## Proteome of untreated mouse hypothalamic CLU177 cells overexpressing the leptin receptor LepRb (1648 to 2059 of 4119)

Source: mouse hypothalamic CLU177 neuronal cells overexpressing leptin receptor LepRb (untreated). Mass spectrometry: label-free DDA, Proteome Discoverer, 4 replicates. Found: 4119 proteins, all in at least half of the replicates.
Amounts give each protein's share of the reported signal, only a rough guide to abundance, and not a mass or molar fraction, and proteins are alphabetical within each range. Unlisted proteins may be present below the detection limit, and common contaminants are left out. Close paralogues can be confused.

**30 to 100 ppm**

| symbol | protein name |
| --- | --- |
| Abcb1b | ATP-dependent translocase ABCB1 |
| Abcd3 | ATP-binding cassette sub-family D member 3 |
| Abcf3 | ATP-binding cassette sub-family F member 3 |
| Acot8 | Acyl-coenzyme A thioesterase 8 |
| Actr10 | Actin-related protein 10 |
| Actr1b | Beta-centractin |
| Acy1 | Aminoacylase-1 |
| Add1 | Alpha-adducin |
| Adpgk | ADP-dependent glucokinase |
| Adprh | ADP-ribosylhydrolase ARH1 |
| Adrm1 | Proteasomal ubiquitin receptor ADRM1 |
| Afg3l2 | Mitochondrial inner membrane m-AAA protease component AFG3L2 |
| Ago2 | Protein argonaute-2 |
| Ak1 | Adenylate kinase isoenzyme 1 |
| Ak3 | GTP:AMP phosphotransferase AK3, mitochondrial |
| Akr7a2 | Aflatoxin B1 aldehyde reductase member 2 |
| Aldh3a2 | Aldehyde dehydrogenase family 3 member A2 |
| Aldh9a1 | 4-trimethylaminobutyraldehyde dehydrogenase |
| Anapc1 | Anaphase-promoting complex subunit 1 |
| Ankle2 | Ankyrin repeat and LEM domain-containing protein 2 |
| Ap1s1 | AP-1 complex subunit sigma-1A |
| Ap2a1 | AP-2 complex subunit alpha-1 |
| Ap3m1 | AP-3 complex subunit mu-1 |
| Apbb1ip | Amyloid beta A4 precursor protein-binding family B member 1-interacting protein |
| Apeh | Acylamino-acid-releasing enzyme |
| Apmap | Adipocyte plasma membrane-associated protein |
| Aqr | RNA helicase aquarius |
| Arf1 | ADP-ribosylation factor 1 |
| Arf5 | ADP-ribosylation factor 5 |
| Arhgef7 | Rho guanine nucleotide exchange factor 7 |
| Arih1 | E3 ubiquitin-protein ligase ARIH1 |
| Armc6 | Armadillo repeat-containing protein 6 |
| Arpc5l | Actin-related protein 2/3 complex subunit 5-like protein |
| Arpin | Arpin |
| Aspscr1 | Tether containing UBX domain for GLUT4 |
| Atp5f1e | ATP synthase F(1) complex subunit epsilon, mitochondrial |
| Atp5me | ATP synthase F(0) complex subunit e, mitochondrial |
| Atp5mf | ATP synthase F(0) complex subunit f, mitochondrial |
| Atp6ap1 | V-type proton ATPase subunit S1 |
| Atp6v1e1 | V-type proton ATPase subunit E 1 |
| Bod1l | Biorientation of chromosomes in cell division protein 1-like 1 |
| Bud31 | Protein BUD31 homolog |
| Ca13 | Carbonic anhydrase 13 |
| Cab39 | Calcium-binding protein 39 |
| Capn1 | Calpain-1 catalytic subunit |
| Ccar2 | Cell cycle and apoptosis regulator protein 2 |
| Ccn2 | CCN family member 2 |
| Ccna2 | Cyclin-A2 |
| Cdk2 | Cyclin-dependent kinase 2 |
| Cep55 | Centrosomal protein of 55 kDa |
| Cers2 | Ceramide synthase 2 |
| Chaf1a | Chromatin assembly factor 1 subunit A |
| Chchd2 | Coiled-coil-helix-coiled-coil-helix domain-containing protein 2 |
| Chtop | Chromatin target of PRMT1 protein |
| Cisd2 | CDGSH iron-sulfur domain-containing protein 2 |
| Clpp | ATP-dependent Clp protease proteolytic subunit, mitochondrial |
| Clptm1 | Putative lipid scramblase CLPTM1 |
| Col4a1 | Collagen alpha-1(IV) chain |
| Col4a2 | Collagen alpha-2(IV) chain |
| Col5a1 | Collagen alpha-1(V) chain |
| Col6a1 | Collagen alpha-1(VI) chain |
| Col6A3_WT |  |
| Cpox | Oxygen-dependent coproporphyrinogen-III oxidase, mitochondrial |
| Cpsf3 | Cleavage and polyadenylation specificity factor subunit 3 |
| Cpsf7 | Cleavage and polyadenylation specificity factor subunit 7 |
| Crk | Adapter molecule crk |
| Crkl | Crk-like protein |
| Crlf1 | Cytokine receptor-like factor 1 |
| Crnkl1 | Crooked neck-like protein 1 |
| Cryz | Quinone oxidoreductase |
| Csk | Tyrosine-protein kinase CSK |
| Cstb | Cystatin-B |
| Cstf1 | Cleavage stimulation factor subunit 1 |
| Cstf2 | Cleavage stimulation factor subunit 2 |
| Ctdp1 | RNA polymerase II subunit A C-terminal domain phosphatase |
| Ctnna2 | Catenin alpha-2 |
| Ctnnbl1 | Beta-catenin-like protein 1 |
| Cttnbp2nl | CTTNBP2 N-terminal-like protein |
| Cul5 | Cullin-5 |
| Cwc15 | Spliceosome-associated protein CWC15 homolog |
| Cwc27 | Spliceosome-associated protein CWC27 homolog |
| Cyp20a1 | Cytochrome P450 20A1 |
| Cyp51a1 | Lanosterol 14-alpha demethylase |
| Czib | CXXC motif containing zinc binding protein |
| Dbnl | Drebrin-like protein |
| Dcakd | Dephospho-CoA kinase domain-containing protein |
| Ddah1 | N(G),N(G)-dimethylarginine dimethylaminohydrolase 1 |
| Ddx47 | Probable ATP-dependent RNA helicase DDX47 |
| Ddx50 | ATP-dependent RNA helicase DDX50 |
| Ddx56 | Probable ATP-dependent RNA helicase DDX56 |
| Decr1 | 2,4-dienoyl-CoA reductase [(3E)-enoyl-CoA-producing], mitochondrial |
| Denr | Density-regulated protein |
| Dhodh | Dihydroorotate dehydrogenase (quinone), mitochondrial |
| Dhx29 | ATP-dependent RNA helicase DHX29 |
| Dhx36 | ATP-dependent DNA/RNA helicase DHX36 |
| Dnaja3 | DnaJ homolog subfamily A member 3, mitochondrial |
| Dnajb4 | DnaJ homolog subfamily B member 4 |
| Dohh | Deoxyhypusine hydroxylase |
| Dtymk | Thymidylate kinase |
| Ebp | 3-beta-hydroxysteroid-Delta(8),Delta(7)-isomerase |
| Ece1 | Endothelin-converting enzyme 1 |
| Ecm1 | Extracellular matrix protein 1 |
| Efhd2 | EF-hand domain-containing protein D2 |
| Efl1 | Elongation factor-like GTPase 1 |
| Eif2b2 | Translation initiation factor eIF2B subunit beta |
| Eif2b4 | Translation initiation factor eIF2B subunit delta |
| Eif2b5 | Translation initiation factor eIF2B subunit epsilon |
| Elac2 | Zinc phosphodiesterase ELAC protein 2 |
| Elp5 | Elongator complex protein 5 |
| Emc3 | ER membrane protein complex subunit 3 |
| Ephx1 | Epoxide hydrolase 1 |
| Eps15 | Epidermal growth factor receptor substrate 15 |
| Eps8l2 | Epidermal growth factor receptor kinase substrate 8-like protein 2 |
| Erlin2 | Erlin-2 |
| Exoc2 | Exocyst complex component 2 |
| Exoc4 | Exocyst complex component 4 |
| Exosc6 | Exosome complex component MTR3 |
| Exosc9 | Exosome complex component RRP45 |
| Faf1 | FAS-associated factor 1 |
| Fam114a2 | Protein FAM114A2 |
| Fam177a1 | Protein FAM177A1 |
| Fbxw8 | F-box/WD repeat-containing protein 8 |
| Fech | Ferrochelatase, mitochondrial |
| Fhl2 | Four and a half LIM domains protein 2 |
| Fis1 | Mitochondrial fission 1 protein |
| Fkbp11 | Peptidyl-prolyl cis-trans isomerase FKBP11 |
| Fkbp8 | Peptidyl-prolyl cis-trans isomerase FKBP8 |
| Fmn1 | Formin-1 |
| Fndc3b | Fibronectin type III domain-containing protein 3B |
| Fsaf1 | 40S small subunit processome assembly factor 1 |
| Fxr2 | RNA-binding protein FXR2 |
| Gabpa | GA-binding protein alpha chain |
| Galnt2 | Polypeptide N-acetylgalactosaminyltransferase 2 |
| Gapvd1 | GTPase-activating protein and VPS9 domain-containing protein 1 |
| Gatad2a | Transcriptional repressor p66 alpha |
| Gatad2b | Transcriptional repressor p66-beta |
| Get4 | Golgi to ER traffic protein 4 homolog |
| Gid8 | Glucose-induced degradation protein 8 homolog |
| Gipc1 | PDZ domain-containing protein GIPC1 |
| Git2 | ARF GTPase-activating protein GIT2 |
| Glipr2 | Golgi-associated plant pathogenesis-related protein 1 |
| Gnai3 | Guanine nucleotide-binding protein G(i) subunit alpha-3 |
| Gnl2 | Nucleolar GTP-binding protein 2 |
| Gphn | Gephyrin |
| Gprc5a | Retinoic acid-induced protein 3 |
| Grb10 | Growth factor receptor-bound protein 10 |
| Grb2 | Growth factor receptor-bound protein 2 |
| Grhpr | Glyoxylate reductase/hydroxypyruvate reductase |
| Grsf1 | G-rich sequence factor 1 |
| Grwd1 | Glutamate-rich WD repeat-containing protein 1 |
| Gss | Glutathione synthetase |
| Gstm2 | Glutathione S-transferase Mu 2 |
| Gtf2e1 | General transcription factor IIE subunit 1 |
| Gtf2f1 | General transcription factor IIF subunit 1 |
| Gtf2f2 | General transcription factor IIF subunit 2 |
| H1-3 | Histone H1.3 |
| H2-D1 | H-2 class I histocompatibility antigen, D-B alpha chain |
| Hdhd2 | Haloacid dehalogenase-like hydrolase domain-containing protein 2 |
| Hexa | Beta-hexosaminidase subunit alpha |
| Hgs | Hepatocyte growth factor-regulated tyrosine kinase substrate |
| Hint1 | Adenosine 5'-monophosphoramidase HINT1 |
| Hirip3 | HIRA-interacting protein 3 |
| Hmbs | Porphobilinogen deaminase |
| Hnrnpul1 | Heterogeneous nuclear ribonucleoprotein U-like protein 1 |
| Hook3 | Protein Hook homolog 3 |
| Hpf1 | Histone PARylation factor 1 |
| Hs1bp3 | HCLS1-binding protein 3 |
| Htatsf1 | 17S U2 SnRNP complex component HTATSF1 |
| Igbp1 | Immunoglobulin-binding protein 1 |
| Il1rl1 | Interleukin-1 receptor-like 1 |
| Ing2 | Inhibitor of growth protein 2 |
| Ints1 | Integrator complex subunit 1 |
| Ipo11 | Importin-11 |
| Ist1 | IST1 homolog |
| Itga3 | Integrin alpha-3 |
| Kif15 | Kinesin-like protein KIF15 |
| Kif23 | Kinesin-like protein KIF23 |
| Klhdc4 | Kelch domain-containing protein 4 |
| Kntc1 | Kinetochore-associated protein 1 |
| Kpna1 | Importin subunit alpha-5 |
| Kpna6 | Importin subunit alpha-7 |
| Lactb2 | Endoribonuclease LACTB2 |
| Lancl2 | LanC-like protein 2 |
| Lrrc8c | Volume-regulated anion channel subunit LRRC8C |
| Lsm2 | U6 snRNA-associated Sm-like protein LSm2 |
| Lsm6 | U6 snRNA-associated Sm-like protein LSm6 |
| Lss | Lanosterol synthase |
| Ltbp1 | Latent-transforming growth factor beta-binding protein 1 |
| Lypla2 | Acyl-protein thioesterase 2 |
| Lzic | Protein LZIC |
| Map6 | Microtubule-associated protein 6 |
| Map7d1 | MAP7 domain-containing protein 1 |
| Mapk14 | Mitogen-activated protein kinase 14 |
| Marcksl1 | MARCKS-related protein |
| Mat2b | Methionine adenosyltransferase 2 subunit beta |
| Mavs | Mitochondrial antiviral-signaling protein |
| Mcts1 | Malignant T-cell-amplified sequence 1 |
| Mcu | Calcium uniporter protein, mitochondrial |
| Mdc1 | Mediator of DNA damage checkpoint protein 1 |
| Mia3 | Transport and Golgi organization protein 1 homolog |
| Mlec | Malectin |
| Mmut | Methylmalonyl-CoA mutase, mitochondrial |
| Morf4l2 | Mortality factor 4-like protein 2 |
| Mov10 | Putative helicase MOV-10 |
| Mpc2 | Mitochondrial pyruvate carrier 2 |
| Mre11 | Double-strand break repair protein MRE11 |
| Mrpl19 | Large ribosomal subunit protein bL19m |
| Mrps22 | Small ribosomal subunit protein mS22 |
| Mrps27 | Small ribosomal subunit protein mS27 |
| Mrps34 | Small ribosomal subunit protein mS34 |
| Mrps6 | Small ribosomal subunit protein bS6m |
| Mrps9 | Small ribosomal subunit protein uS9m |
| Mtco1 | Cytochrome c oxidase subunit 1 |
| Mtx2 | Metaxin-2 |
| Mvd | Diphosphomevalonate decarboxylase |
| Mvk | Mevalonate kinase |
| Mydgf | Myeloid-derived growth factor |
| Myh14 | Myosin-14 |
| Myo1e | Unconventional myosin-Ie |
| Myo5a | Unconventional myosin-Va |
| Nck1 | SH2/SH3 adapter protein Nck1 |
| Ncstn | Nicastrin |
| Ndufa10 | NADH dehydrogenase [ubiquinone] 1 alpha subcomplex subunit 10, mitochondrial |
| Ndufa12 | NADH dehydrogenase [ubiquinone] 1 alpha subcomplex subunit 12 |
| Ndufa13 | NADH dehydrogenase [ubiquinone] 1 alpha subcomplex subunit 13 |
| Ndufb10 | NADH dehydrogenase [ubiquinone] 1 beta subcomplex subunit 10 |
| Ndufb7 | NADH dehydrogenase [ubiquinone] 1 beta subcomplex subunit 7 |
| Ndufs2 | NADH dehydrogenase [ubiquinone] iron-sulfur protein 2, mitochondrial |
| Ndufv2 | NADH dehydrogenase [ubiquinone] flavoprotein 2, mitochondrial |
| Nek7 | Serine/threonine-protein kinase Nek7 |
| Nemf | Ribosome quality control complex subunit NEMF |
| Nhlrc2 | NHL repeat-containing protein 2 |
| Nifk | MKI67 FHA domain-interacting nucleolar phosphoprotein |
| Nob1 | RNA-binding protein NOB1 |
| Noc2l | Nucleolar complex protein 2 homolog |
| Noc4l | Nucleolar complex protein 4 homolog |
| Nol11 | Nucleolar protein 11 |
| Nol9 | Polynucleotide 5'-hydroxyl-kinase NOL9 |
| Nop9 | Nucleolar protein 9 |
| Nqo1 | NAD(P)H dehydrogenase [quinone] 1 |
| Nradd | Death domain-containing membrane protein NRADD |
| Nrbp1 | Nuclear receptor-binding protein |
| Nsdhl | Sterol-4-alpha-carboxylate 3-dehydrogenase, decarboxylating |
| Nt5c2 | Cytosolic purine 5'-nucleotidase |
| Nub1 | NEDD8 ultimate buster 1 |
| Nudcd1 | NudC domain-containing protein 1 |
| Nudcd3 | NudC domain-containing protein 3 |
| Nufip2 | FMR1-interacting protein NUFIP2 |
| Nup62 | Nuclear pore glycoprotein p62 |
| Ociad1 | OCIA domain-containing protein 1 |
| Ostf1 | Osteoclast-stimulating factor 1 |
| Otud6b | Deubiquitinase OTUD6B |
| Oxr1 | Oxidation resistance protein 1 |
| P3h1 | Prolyl 3-hydroxylase 1 |
| Pbdc1 | Protein PBDC1 |
| Pcyt1a | Choline-phosphate cytidylyltransferase A |
| Pdcd10 | Programmed cell death protein 10 |
| Pef1 | Peflin |
| Pelp1 | Proline-, glutamic acid- and leucine-rich protein 1 |
| Pex14 | Peroxisomal membrane protein PEX14 |
| Pex5 | Peroxisomal targeting signal 1 receptor |
| Pfdn5 | Prefoldin subunit 5 |
| Pfkp | ATP-dependent 6-phosphofructokinase, platelet type |
| Pgam5 | Serine/threonine-protein phosphatase PGAM5, mitochondrial |
| Pgm1 | Phosphoglucomutase-1 |
| Pin1 | Peptidyl-prolyl cis-trans isomerase NIMA-interacting 1 |
| Pin4 | Peptidyl-prolyl cis-trans isomerase NIMA-interacting 4 |
| Plbd2 | Putative phospholipase B-like 2 |
| Plekho2 | Pleckstrin homology domain-containing family O member 2 |
| Pmm1 | Phosphomannomutase 1 |
| Pmvk | Phosphomevalonate kinase |
| Pnpt1 | Polyribonucleotide nucleotidyltransferase 1, mitochondrial |
| Pola2 | DNA polymerase alpha subunit B |
| Pole3 | DNA polymerase epsilon subunit 3 |
| Polr2c | DNA-directed RNA polymerase II subunit RPB3 |
| Polr2e | DNA-directed RNA polymerases I, II, and III subunit RPABC1 |
| Polr2g | DNA-directed RNA polymerase II subunit RPB7 |
| Ppan | Suppressor of SWI4 1 homolog |
| Ppic | Peptidyl-prolyl cis-trans isomerase C |
| Ppm1f | Protein phosphatase 1F |
| Ppme1 | Protein phosphatase methylesterase 1 |
| Ppp1r14b | Protein phosphatase 1 regulatory subunit 14B |
| Ppp1r8 | Nuclear inhibitor of protein phosphatase 1 |
| Ppp2r2d | Serine/threonine-protein phosphatase 2A 55 kDa regulatory subunit B delta isoform |
| Ppp4r2 | Serine/threonine-protein phosphatase 4 regulatory subunit 2 |
| Prepl | Prolyl endopeptidase-like |
| Prkar2a | cAMP-dependent protein kinase type II-alpha regulatory subunit |
| Prpf3 | U4/U6 small nuclear ribonucleoprotein Prp3 |
| Prps2 | Ribose-phosphate pyrophosphokinase 2 |
| Psmd9 | 26S proteasome non-ATPase regulatory subunit 9 |
| Ptcd3 | Small ribosomal subunit protein mS39 |
| Ptpn1 | Tyrosine-protein phosphatase non-receptor type 1 |
| Ptpn2 | Tyrosine-protein phosphatase non-receptor type 2 |
| Ptrh2 | Peptidyl-tRNA hydrolase 2, mitochondrial |
| Pum3 | Pumilio homolog 3 |
| Pym1 | Partner of Y14 and mago |
| Rab31 | Ras-related protein Rab-31 |
| Rab35 | Ras-related protein Rab-35 |
| Rad21 | Double-strand-break repair protein rad21 homolog |
| Rad50 | DNA repair protein RAD50 |
| Ralb | Ras-related protein Ral-B |
| Rbm12 | RNA-binding protein 12 |
| Rbm19 | Probable RNA-binding protein 19 |
| Rbm22 | Pre-mRNA-splicing factor RBM22 |
| Rbms2 | RNA-binding motif, single-stranded-interacting protein 2 |
| Rcn2 | Reticulocalbin-2 |
| Rela | Transcription factor p65 |
| Rfc1 | Replication factor C subunit 1 |
| Rfc3 | Replication factor C subunit 3 |
| Rheb | GTP-binding protein Rheb |
| Rin1 | Ras and Rab interactor 1 |
| Ripk1 | Receptor-interacting serine/threonine-protein kinase 1 |
| Ripk2 | Receptor-interacting serine/threonine-protein kinase 2 |
| Rnmt | mRNA cap guanine-N(7) methyltransferase |
| Rnpep | Aminopeptidase B |
| Rpap3 | RNA polymerase II-associated protein 3 |
| Rpl22l1 | Ribosomal protein eL22-like 1 |
| Rpp30 | Ribonuclease P protein subunit p30 |
| Rprd1b | Regulation of nuclear pre-mRNA domain-containing protein 1B |
| Rps6ka3 | Ribosomal protein S6 kinase alpha-3 |
| Rras2 | Ras-related protein R-Ras2 |
| Rrp7a | Ribosomal RNA-processing protein 7 homolog A |
| Rrp9 | U3 small nucleolar RNA-interacting protein 2 |
| S100a13 | Protein S100-A13 |
| Sap18 | Histone deacetylase complex subunit SAP18 |
| Sdcbp | Syntenin-1 |
| Sec62 | Translocation protein SEC62 |
| Seh1l | Nucleoporin SEH1 |
| Selenof | Selenoprotein F |
| Septin10 | Septin-10 |
| Serf2 | Small EDRK-rich factor 2 |
| Serpinb2 | Plasminogen activator inhibitor 2, macrophage |
| Setd3 | Actin-histidine N-methyltransferase |
| Sfxn1 | Sideroflexin-1 |
| Sfxn3 | Sideroflexin-3 |
| Sh3glb1 | Endophilin-B1 |
| Sh3pxd2b | SH3 and PX domain-containing protein 2B |
| Sin3a | Paired amphipathic helix protein Sin3a |
| Slc16a1 | Monocarboxylate transporter 1 |
| Sltm | SAFB-like transcription modulator |
| Smad4 | Mothers against decapentaplegic homolog 4 |
| Smarce1 | SWI/SNF-related matrix-associated actin-dependent regulator of chromatin subfamily E member 1 |
| Smc6 | Structural maintenance of chromosomes protein 6 |
| Sms | Spermine synthase |
| Smyd5 | Protein-lysine N-trimethyltransferase SMYD5 |
| Snap23 | Synaptosomal-associated protein 23 |
| Snrpf | Small nuclear ribonucleoprotein F |
| Snx27 | Sorting nexin-27 |
| Sorbs3 | Vinexin |
| Spart | Spartin |
| Specc1 | Cytospin-B |
| Srbd1 | S1 RNA-binding domain-containing protein 1 |
| Srp14 | Signal recognition particle 14 kDa protein |
| Srsf4 | Serine/arginine-rich splicing factor 4 |
| Stag2 | Cohesin subunit SA-2 |
| Stam2 | Signal transducing adapter molecule 2 |
| Stk24 | Serine/threonine-protein kinase 24 |
| Strn | Striatin |
| Strn3 | Striatin-3 |
| Stub1 | E3 ubiquitin-protein ligase CHIP |
| Sumo1 | Small ubiquitin-related modifier 1 |
| Surf6 | Surfeit locus protein 6 |
| Sympk | Symplekin |
| Sypl1 | Synaptophysin-like protein 1 |
| Tacc3 | Transforming acidic coiled-coil-containing protein 3 |
| Tbca | Tubulin-specific chaperone A |
| Tfam | Transcription factor A, mitochondrial |
| Thumpd1 | THUMP domain-containing protein 1 |
| Tial1 | Nucleolysin TIAR |
| Tk1 | Thymidine kinase, cytosolic |
| Tm9sf2 | Transmembrane 9 superfamily member 2 |
| Tmco1 | Calcium load-activated calcium channel |
| Tmem214 | Transmembrane protein 214 |
| Tmem87a | Transmembrane protein 87A |
| Tmx1 | Thioredoxin-related transmembrane protein 1 |
| Tomm22 | Mitochondrial import receptor subunit TOM22 homolog |
| Tor1aip2 | Torsin-1A-interacting protein 2 |
| Tpd52 | Tumor protein D52 |
| Trappc3 | Trafficking protein particle complex subunit 3 |
| Trim47 | E3 ubiquitin-protein ligase TRIM47 |
| Trip13 | Pachytene checkpoint protein 2 homolog |
| Trip6 | Thyroid receptor-interacting protein 6 |
| Trnt1 | CCA tRNA nucleotidyltransferase 1, mitochondrial |
| Tsg101 | Tumor susceptibility gene 101 protein |
| Tsnax | Translin-associated protein X |
| Twf2 | Twinfilin-2 |
| Txndc9 | Thioredoxin domain-containing protein 9 |
| Txnrd2 | Thioredoxin reductase 2, mitochondrial |
| Uba52 | Ubiquitin-ribosomal protein eL40 fusion protein |
| Ube2j1 | Ubiquitin-conjugating enzyme E2 J1 |
| Ube2v2 | Ubiquitin-conjugating enzyme E2 variant 2 |
| Ubqln1 | Ubiquilin-1 |
| Ubr5 | E3 ubiquitin-protein ligase UBR5 |
| Ubxn7 | UBX domain-containing protein 7 |
| Usp10 | Ubiquitin carboxyl-terminal hydrolase 10 |
| Utp18 | U3 small nucleolar RNA-associated protein 18 homolog |
| Vamp8 | Vesicle-associated membrane protein 8 |
| Vps4b | Vacuolar protein sorting-associated protein 4B |
| Vrk1 | Serine/threonine-protein kinase VRK1 |
| Wasf2 | Actin-binding protein WASF2 |
| Wdr3 | WD repeat-containing protein 3 |
| Wdr46 | WD repeat-containing protein 46 |
| Wdr5 | WD repeat-containing protein 5 |
| Wdr6 | tRNA (34-2'-O)-methyltransferase regulator WDR6 |
| Wiz | Protein Wiz |
| Wnk1 | Serine/threonine-protein kinase WNK1 |
| Wrnip1 | ATPase WRNIP1 |
| Yme1l1 | ATP-dependent zinc metalloprotease YME1L1 |
| Ythdf3 | YTH domain-containing family protein 3 |
| Zc3h18 | Zinc finger CCCH domain-containing protein 18 |
| Zfr | Zinc finger RNA-binding protein |
| Znf622 | Cytoplasmic 60S subunit biogenesis factor ZNF622 |